== Nucleolar protein 10 (NOL10), Chlorocebus sabaeus ==

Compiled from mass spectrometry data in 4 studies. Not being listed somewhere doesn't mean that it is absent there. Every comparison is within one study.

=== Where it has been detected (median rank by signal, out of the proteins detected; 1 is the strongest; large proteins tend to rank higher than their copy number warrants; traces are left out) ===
• Vero E6 cells (Chlorocebus sabaeus with Severe acute respiratory syndrome coronavirus 2)	no. 1700 of 4400 (3 studies, 1600 to 2800)
• COS-7 cells	no. 2400 of 7900 (1 study)
• Vero E6 cells	no. 2100 of 5100 (2 studies, 1700 to 2400)